## Proline-specific permease ProY (proY) in Escherichia coli [P0AAE2]

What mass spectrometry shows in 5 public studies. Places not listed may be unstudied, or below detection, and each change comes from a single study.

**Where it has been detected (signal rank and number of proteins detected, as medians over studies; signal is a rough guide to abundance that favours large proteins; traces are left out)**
cultured cells  rank 1400 of 2000 (2 studies, 1200 to 1500)

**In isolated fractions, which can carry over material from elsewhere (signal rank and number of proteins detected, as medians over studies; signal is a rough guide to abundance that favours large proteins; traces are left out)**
cultured cells, membrane vesicles, gradient fraction 4  rank 450 of 2000 (1 study)
cultured cells, membrane vesicles, gradient fraction 3  rank 410 of 1600 (1 study)
cultured cells, membrane vesicles, gradient fraction 5  rank 480 of 2000 (1 study)
cultured cells, membrane vesicles, gradient fraction 6  rank 580 of 2000 (1 study)

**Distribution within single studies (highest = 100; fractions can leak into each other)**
fractions of cultured cells: membrane vesicles, gradient fraction 4 100, membrane vesicles, gradient fraction 3 94, membrane vesicles, gradient fraction 5 85, membrane vesicles, gradient fraction 2 71, down to membrane vesicles 38

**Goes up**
nitroxoline-resistant mutant M10 vs wild type, in Escherichia coli ATCC 25922 grown to early stationary phase in Mueller-Hinton broth: 1.6-fold (n=4)
corramycin (0.125x MIC) vs DMSO, in Escherichia coli ATCC 25922 cells grown in LB to early stationary phase: 1.5-fold (n=4)